# Streptomyces coelicolor SCO5569 – Cell division initiation protein

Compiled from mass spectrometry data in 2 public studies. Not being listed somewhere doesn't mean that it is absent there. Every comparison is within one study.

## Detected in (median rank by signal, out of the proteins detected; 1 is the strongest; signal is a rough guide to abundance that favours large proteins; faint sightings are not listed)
- cultured cells: rank 860 of 1800 (2 studies, 580 to 1100)

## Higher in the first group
- mycelium of Streptomyces coelicolor M145 from batch fermentations; 41 h vs 29 h after inoculation (after vs before phosphate depletion): 2.9× (n=3)
- mycelium of Streptomyces coelicolor M1152 from batch fermentations vs mycelium of Streptomyces coelicolor M145 from batch fermentations; M1152 vs M145 at 33 h after inoculation: quantified only in M1152 33 h (n=3)